gamma-CEHC

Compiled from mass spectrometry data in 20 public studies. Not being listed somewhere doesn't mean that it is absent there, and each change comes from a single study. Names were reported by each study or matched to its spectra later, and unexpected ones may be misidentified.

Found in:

• blood plasma (Homo sapiens); 12 studies
• blood serum (Homo sapiens); 6 studies
• feces (Homo sapiens); 2 studies
• urine (Homo sapiens); 2 studies
• blood serum (Homo sapiens with Plasmodium falciparum); 1 study
• colon contents (Mus musculus); 1 study
• feces (microbial community with Homo sapiens); 1 study